## Trilobine photo-affinity probe 1590 capture from Plasmodium falciparum blood-stage parasites versus DMSO

Trilobine is a bisbenzylisoquinoline alkaloid from Cocculus plants that kills blood-stage malaria parasites at nanomolar concentrations. Infected red cells were incubated with a photo-reactive, clickable trilobine derivative (probe 1590) or with DMSO alone. The parasites were then freed from red cells with saponin and UV-crosslinked. Proteins joined to the probe were tagged with biotin by click chemistry in the lysate and captured on NeutrAvidin beads.

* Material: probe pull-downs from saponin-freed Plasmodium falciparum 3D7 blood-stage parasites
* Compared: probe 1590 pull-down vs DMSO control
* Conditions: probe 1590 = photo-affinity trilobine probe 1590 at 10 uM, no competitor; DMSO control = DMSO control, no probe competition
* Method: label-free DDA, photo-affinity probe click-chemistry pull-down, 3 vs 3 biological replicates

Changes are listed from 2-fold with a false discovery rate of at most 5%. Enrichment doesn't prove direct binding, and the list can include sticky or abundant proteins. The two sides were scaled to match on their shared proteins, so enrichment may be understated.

Of 283 proteins compared, 81 were enriched.

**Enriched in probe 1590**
gene name	name	fold change	consistent replicates
PF3D7_1407900	plasmepsin I	33x	3/3
PMII	Plasmepsin II	15x	3/3
PMIV	Plasmepsin IV	12x	3/3
PF3D7_0903200	ras-related protein RAB7	9.1x	3/3
GAP50	Glideosome-associated protein 50	8.2x	3/3
PF3D7_0523000	Multidrug resistance protein 1	7.1x	3/3
PF3D7_1118200	heat shock protein 90, putative	5.3x	3/3
PF3D7_0914700	major facilitator superfamily-related transporter, putative	4.8x	3/3
PF3D7_1410400	rhoptry-associated protein 1	4.6x	3/3
ATP4	P-type sodium-transporting ATPase4	4.4x	3/3
PMIII	Plasmepsin III	4.3x	3/3
PF3D7_0209800	ATP-dependent RNA helicase UAP56	3.7x	3/3
PF3D7_1212000	glutathione peroxidase-like thioredoxin peroxidase	3.7x	3/3
PF3D7_0819600	conserved Plasmodium protein, unknown function	3.4x	3/3
PF3D7_0416800	small GTP-binding protein sar1	3.4x	3/3
PF3D7_1352500	thioredoxin-related protein, putative	3.3x	3/3
PF3D7_1224300	polyadenylate-binding protein 1, putative	2.8x	3/3
HT1	Hexose transporter 1	2.6x	3/3
PF3D7_0316800	40S ribosomal protein S15A, putative	2.5x	3/3

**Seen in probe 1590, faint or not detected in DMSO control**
gene name	name	replicates detected
PF3D7_0512600	ras-related protein Rab-1B	3/3
PF3D7_0628300	choline/ethanolaminephosphotransferase, putative	3/3
CBP2	CX3CL1-binding protein 2	3/3
PF3D7_0807300	ras-related protein Rab-18	3/3
PF3D7_1439000	copper transporter	3/3
PF3D7_1137300	CLPTM1 domain-containing protein, putative	3/3
PF3D7_1037300	ADP/ATP transporter on adenylate translocase	3/3
NT1	Nucleoside transporter 1	3/3
PF3D7_0935800	cytoadherence linked asexual protein 9	3/3
PF3D7_1144900	ras-related protein Rab-6	3/3
PF3D7_1459400	conserved Plasmodium protein, unknown function	3/3
PF3D7_1027300	peroxiredoxin	3/3
PF3D7_1318800	translocation protein SEC63, putative	3/3
PF3D7_1134000	heat shock protein 70	3/3
ERC	Endoplasmic reticulum-resident calcium binding protein	3/3
NCR1	Niemann-Pick type C1-related protein	3/3
PF3D7_1320600	ras-related protein Rab-11A	3/3
PF3D7_0424600	Plasmodium exported protein (PHISTb), unknown function	3/3
PF3D7_1231100	ras-related protein Rab-2	3/3
PF3D7_1438900	thioredoxin peroxidase 1	3/3
PF3D7_1107300	polyadenylate-binding protein-interacting protein 1, putative	3/3
PF3D7_1105800	conserved Apicomplexan protein, unknown function	3/3
PF3D7_0806800	V-type proton ATPase subunit a, putative	3/3
PF3D7_0807900	tyrosine--tRNA ligase	3/3
PF3D7_0214000	T-complex protein 1 subunit theta	3/3
PF3D7_1033200	early transcribed membrane protein 10.2	3/3
PF3D7_0302900	exportin-1, putative	3/3
PF3D7_0910100	exportin-7, putative	3/3
PF3D7_1130200	60S ribosomal protein P0	3/3
PF3D7_0821000	conserved Plasmodium protein, unknown function	3/3
PF3D7_1124600	ethanolamine kinase	3/3
PF3D7_0926400	monocarboxylate transporter, putative	3/3
PF3D7_1439800	vesicle-associated membrane protein, putative	3/3
PF3D7_0102200	ring-infected erythrocyte surface antigen	3/3
PF3D7_1309100	60S ribosomal protein L24, putative	3/3
PF3D7_1242800	rab specific GDP dissociation inhibitor	3/3
PF3D7_0702400	small exported membrane protein 1	3/3
PF3D7_0106800	ras-related protein Rab-5C	3/3
PF3D7_0501600	rhoptry-associated protein 2	3/3
PF3D7_1121600	exported protein 1	3/3
PF3D7_0936800	Plasmodium exported protein (PHISTc), unknown function	3/3
PF3D7_0936000	ring-exported protein 2	3/3
PF3D7_0935900	ring-exported protein 1	3/3
PF3D7_0306800	T-complex protein 1 subunit beta	3/3
PF3D7_0823800	DnaJ protein, putative	3/3
PF3D7_1317800	40S ribosomal protein S19	3/3
PF3D7_0601900	conserved Plasmodium protein, unknown function	3/3
PF3D7_1015600	heat shock protein 60	3/3
PF3D7_0316700	protein YOP1, putative	3/3
PF3D7_0423500	glideosome associated protein with multiple membrane spans 2	3/3
PF3D7_0815200	importin beta, putative	3/3
RPS12	Small ribosomal subunit protein eS12	3/3
PF3D7_0608700	T-complex protein 1 subunit zeta	3/3
PF3D7_1410700	conserved Plasmodium protein, unknown function	3/3
PF3D7_0811600	conserved Plasmodium protein, unknown function	3/3
PF3D7_1206200	eukaryotic translation initiation factor 3 subunit C, putative	3/3
P113	Surface protein P113	3/3
PF3D7_0821400	conserved Plasmodium protein, unknown function	3/3
PF3D7_1229100	multidrug resistance-associated protein 2	3/3
FP3	Falcipain-3	3/3
PF3D7_1306400	26S protease regulatory subunit 10B, putative	3/3
DPAP1	Dipeptidyl aminopeptidase 1	3/3

The food-vacuole aspartic proteases plasmepsin I, II and IV lead the list, joined by the vacuolar-membrane transporter PfMDR1 and the late-endosomal GTPase RAB7, with plasmepsin III further down. Many other hits are membrane transporters (HT1, ATP4, NT1, a copper transporter) and secretory-pathway Rab GTPases, which fits a hydrophobic alkaloid that reaches membranes and the acidic vacuole. Enrichment of these proteins was not clearly reduced by excess unmodified trilobine in the same experiment, so many may reflect localization or nonspecific photo-crosslinking rather than specific binding.